Ribulose bisphosphate carboxylase large chain (rbcL), Phaeodactylum tricornutum

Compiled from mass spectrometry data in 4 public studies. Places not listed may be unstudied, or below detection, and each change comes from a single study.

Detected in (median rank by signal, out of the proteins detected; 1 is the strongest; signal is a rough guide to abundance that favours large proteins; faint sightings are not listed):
cultured cells | rank 4 of 3100 (4 studies, 1 to 11)
cultured cells (Phaeodactylum tricornutum with Rhodophyticola sp.) | rank 9 of 4600 (1 study)
cultured cells (Phaeodactylum tricornutum with Marinobacter sp.) | rank 11 of 4300 (1 study)

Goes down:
nitrogen starvation (no nitrate) vs nitrogen-rich medium, 7 days, in cultured Phaeodactylum tricornutum cells: 4.7-fold (n=3)